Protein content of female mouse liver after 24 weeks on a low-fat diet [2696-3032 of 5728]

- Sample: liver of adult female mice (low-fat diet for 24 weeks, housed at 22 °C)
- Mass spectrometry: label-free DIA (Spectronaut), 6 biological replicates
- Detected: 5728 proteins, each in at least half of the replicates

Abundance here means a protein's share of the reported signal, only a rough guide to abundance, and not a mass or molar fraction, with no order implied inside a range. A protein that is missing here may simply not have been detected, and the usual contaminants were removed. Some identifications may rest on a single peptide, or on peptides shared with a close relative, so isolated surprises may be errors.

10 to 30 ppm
Symbol,Accession
Abca2,P41234
Abcg2,Q7TMS5
Abhd3,Q91ZH7
Abhd6,Q8R2Y0
Abraxas2,Q3TCJ1
Add1,Q9QYC0
Ado,Q6PDY2
Agk,Q9ESW4
Akap1,O08715
Akr1b8,P45377
Alg2,Q9DBE8
Apoa5,Q8C7G5
Apoc1,P34928
Araf,P04627
Arfgap1,Q9EPJ9
Arl3,Q9WUL7
Arpin,Q9D0A3
Atg2a,Q6P4T0
Atp1b3,P97370
Atp6v1c1,Q9Z1G3
Babam2,Q8K3W0
Bax,Q07813
Bccip,Q9CWI3
Bcs1l,Q9CZP5
Bet1,O35623
Brk1,Q91VR8
Casp6,O08738
Casp8,O89110
Cbx1,P83917
Ccdc22,Q9JIG7
Cd74,P04441
Cd82,P40237
Cdc37,Q61081
Cdc5l,Q6A068
Celf2,Q9Z0H4
Cfdp1,O88271
Cideb,O70303
Clec4g,Q8BNX1
Clmn,Q8C5W0
Cmc1,Q9CPZ8
Cmtm4,Q8CJ61
Commd3,Q63829
Commd7,Q8BG94
Cox15,Q8BJ03
Creld1,Q91XD7
Csnk2b,P67871
Ctsf,Q9R013
Cul2,Q9D4H8
Cul4a,Q3TCH7
Cul4b,A2A432
Cutc,Q9D8X1
Cwc25,Q9DBF7
Cybc1,Q3TYS2
Cyp20a1,Q8BKE6
Cyp39a1,Q9JKJ9
Cyrib,Q921M7
D8Ertd738e,Q8R1F0
Ddah2,Q99LD8
Ddrgk1,Q80WW9
Ddx19a,Q61655
Ddx42,Q810A7
Ddx46,Q569Z5
Dennd10,Q9D8N2
Dhrs3,O88876
Dhx30,Q99PU8
Dio1,Q61153
Dip2b,Q3UH60
Dnajb6,O54946
Dnajc19,Q9CQV7
Dpagt1,P42867
Dsc2,P55292
Dusp23,Q6NT99
Dync1i2,O88487
Dynlrb1,P62627
Ece1,Q4PZA2
Efl1,Q8C0D5
Ehd4,Q9EQP2
Eif1a,Q60872
Eif2b5,Q8CHW4
Eif4ebp1,Q60876
Emc10,Q3TAS6
Emc3,Q99KI3
Emc7,Q9EP72
Emd,O08579
Epb41,P48193
Epb41l3,Q9WV92
Epn1,Q80VP1
Erc2,Q6PH08
Ergic3,Q9CQE7
Ero1a,Q8R180
Etnk2,A7MCT6
Fadd,Q61160
Fam210b,Q9D8B6
Fam228a,Q8CDW1
Fam3c,Q91VU0
Fbxo22,Q78JE5
Fcer1g,P20491
Fip1l1,Q9D824
Fitm2,P59266
Fkbp15,Q6P9Q6
Flii,Q9JJ28
Fuom,Q8R2K1
Gatd1,Q8BFQ8
Gba1,P17439
Gbp3,Q61107
Ggt5,Q9Z2A9
Glg1,Q61543
Glt1d1,A4FUP9
Gltpd2,Q8K0R6
Gopc,Q8BH60
Gosr1,O88630
Grb7,Q03160
Gtf2i,Q9ESZ8
Gtf3c2,Q8BL74
Gucy1a1,Q9ERL9
Hcls1,P49710
Hfe,P70387
Idi1,P58044
Ifitm3,Q9CQW9
Igfbp4,P47879
Immp1l,Q9CQU8
Inpp5f,Q8CDA1
Ipo7,Q9EPL8
Isy1,Q69ZQ2
Itgb2,P11835
Itm2b,O89051
Jchain,P01592
Kat6b,Q8BRB7
Kcmf1,Q80UY2
Kiaa1671,Q8BRV5
Klkb1,P26262
Lamc1,P02468
Lamtor5,Q9D1L9
Lars2,Q8VDC0
Lims2,Q91XD2
Lin7c,O88952
Lmf1,Q3U3R4
Lrrc57,Q9D1G5
Lsr,Q99KG5
Luc7l,Q9CYI4
Luc7l3,Q5SUF2
Lyn,P25911
Maoa,Q64133
Map1lc3a,Q91VR7
Map2k2,Q63932
Map7,O88735
Marcksl1,P28667
Mcat,Q8R3F5
Mcu,Q3UMR5
Mdp1,Q9D967
Mecp2,Q9Z2D6
Med4,Q9CQA5
Metap2,O08663
Mgat2,Q921V5
Mindy1,Q76LS9
Mki67,E9PVX6
Mlxipl,Q99MZ3
Mmaa,Q8C7H1
Mras,O08989
Mrpl28,Q9D1B9
Mrpl37,Q921S7
Mrpl4,Q9DCU6
Mrps11,Q9DCA2
Mrps15,Q9DC71
Mrps18a,Q99N85
Mrps21,P58059
Mta2,Q9R190
Mtfr1l,Q9CWE0
Mup17,B5X0G2
Mup20,Q5FW60
Mvd,Q99JF5
Mycbp2,Q7TPH6
Nars2,Q8BGV0
Nck1,Q99M51
Ndufaf7,Q9CWG8
Ndufv3,Q8BK30
Ngp,O08692
Nhp2,Q9CRB2
Nop10,Q9CQS2
Nsdhl,Q9R1J0
Nsun2,Q1HFZ0
Nt5c3a,Q9D020
Nt5c3b,Q3UFY7
Nubpl,Q9CWD8
Nudt2,P56380
Numb,Q9QZS3
Nup93,Q8BJ71
Oasl1,Q8VI94
Ociad2,Q9D8W7
Odr4,Q4PJX1
Orc5,Q9WUV0
Osbp,Q3B7Z2
P01750,P01750
P01878,P01878
Pam16,Q9CQV1
Pank1,Q8K4K6
Parl,Q5XJY4
Parp1,P11103
Pde12,Q3TIU4
Pdlim7,Q3TJD7
Pex1,Q5BL07
Pex3,Q9QXY9
Pex7,P97865
Pfdn1,Q9CWM4
Phf2,Q9WTU0
Phf5a,P83870
Phka2,Q8BWJ3
Pin1,Q9QUR7
Pithd1,Q8BWR2
Pitpnc1,Q8K4R4
Pla2g12b,Q99P27
Plek,Q9JHK5
Plscr1,Q9JJ00
Plvap,Q91VC4
Polr2f,P61219
Ppp1r12a,Q9DBR7
Ppp2r2a,Q6P1F6
Ppp3r1,Q63810
Ppp6c,Q9CQR6
Ppt1,O88531
Prkaa1,Q5EG47
Prkra,Q9WTX2
Prorsd1,Q9D820
Proz,Q9CQW3
Prpf31,Q8CCF0
Psme3,P61290
Ptcd3,Q14C51
Pus7,Q91VU7
Rab22a,P35285
Rab43,Q8CG50
Rab9a,Q9R0M6
Rabggta,Q9JHK4
Rbm17,Q8JZX4
Rbm39,Q8VH51
Rbx1,P62878
Rcn1,Q05186
Rhbdf1,Q6PIX5
Rheb,Q921J2
Rilp,Q5ND29
Rnf181,Q9CY62
Rnf213,E9Q555
Rraga,Q80X95
Rwdd1,Q9CQK7
Saa4,P31532
Saraf,Q8R3Q0
Scamp1,Q8K021
Scamp3,O35609
Sco2,Q8VCL2
Sdf2,Q9DCT5
Sec16a,E9QAT4
Sec61g,P60060
Selenof,Q9ERR7
Septin4,P28661
Septin8,Q8CHH9
Serping1,P97290
Sgk2,Q9QZS5
Sh3bgrl2,Q8BG73
Sh3gl1,Q62419
Sh3glb2,Q8R3V5
Shfl,Q8CAK3
Skic8,Q9ERF3
Slc12a7,Q9WVL3
Slc23a1,Q9Z2J0
Slc25a17,O70579
Slc35a3,Q8R1T4
Slc3a2,P10852
Slc7a2,P18581
Slu7,Q8BHJ9
Smad2,Q62432
Snap47,Q8R570
Snf8,Q9CZ28
Snrpd1,P62315
Snw1,Q9CSN1
Son,Q9QX47
Spg7,Q3ULF4
Sphk2,Q9JIA7
Spty2d1,Q68FG3
Srrm1,Q52KI8
Stk24,Q99KH8
Stk4,Q9JI11
Stub1,Q9WUD1
Stx17,Q9D0I4
Stx8,O88983
Stxbp3,Q60770
Sugt1,Q9CX34
Supv3l1,Q80YD1
Susd2,Q9DBX3
Tab2,Q99K90
Tap2,P36371
Tapbpl,Q8VD31
Tars2,Q3UQ84
Tatdn1,Q6P8M1
Tbc1d2b,Q3U0J8
Tcea1,P10711
Tgoln1,Q62313
Tlcd1,Q99JT6
Tln2,Q71LX4
Tm7sf2,Q71KT5
Tmem106b,Q80X71
Tmem38b,Q9DAV9
Tmem43,Q9DBS1
Tmx3,Q8BXZ1
Tnpo3,Q6P2B1
Tns3,Q5SSZ5
Top2b,Q64511
Tppp,Q7TQD2
Tprkb,Q8QZZ7
Trappc3,O55013
Trappc4,Q9ES56
Trim25,Q61510
Tspan4,Q9DCK3
Tstd3,Q9D0B5
Ttc39c,Q8VE09
Ttn,A2ASS6
Txn2,P97493
Tysnd1,Q9DBA6
U2af1l4,Q8BGJ9
U2surp,Q6NV83
Ubap2l,Q80X50
Ube2r2,Q6ZWZ2
Ube4a,E9Q735
Ubqln2,Q9QZM0
Ubr4,A2AN08
Uimc1,Q5U5Q9
Utp4,Q8R2N2
Uvrag,Q8K245
Vamp7,P70280
Vtn,P29788
Washc1,Q8VDD8
Wipi2,Q80W47
Xpot,Q9CRT8
Yap1,P46938
Yars2,Q8BYL4
Zbtb8os,Q505B7
Zc3h15,Q3TIV5
Zmynd11,Q8R5C8
Znf207,Q9JMD0